# cis-3-Hydroxyproline

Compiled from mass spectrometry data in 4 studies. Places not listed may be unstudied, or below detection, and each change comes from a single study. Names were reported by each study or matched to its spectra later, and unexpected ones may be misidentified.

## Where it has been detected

HepG2 cells (Homo sapiens)	1 study
cecal contents (Mus musculus)	1 study
kidney (Mus musculus)	1 study
liver (Rattus norvegicus)	1 study

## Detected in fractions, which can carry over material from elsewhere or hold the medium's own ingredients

cultured cells, culture medium (Eggerthella lenta)	1 study

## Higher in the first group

metronidazole vs placebo, both on high-fat diet — cecal contents of 129S1/SvImJ mice — 3.5× (n=4)
vancomycin vs placebo, both on high-fat diet — cecal contents of 129S1/SvImJ mice — 2.2× (n=4)
metronidazole vs placebo, both on high-fat diet — cecal contents of C57BL/6J mice — 2.4× (n=4)
vancomycin vs placebo, both on high-fat diet — cecal contents of C57BL/6J mice — 2.3× (n=4)

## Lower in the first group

high-fat diet (placebo water) vs chow diet — cecal contents of 129S1/SvImJ mice — 24× (n=4)
high-fat diet (placebo water) vs chow diet — cecal contents of 129S6/SvEvTac mice — 27× (n=4)
high-fat diet (placebo water) vs chow diet — cecal contents of C57BL/6J mice — 45× (n=3)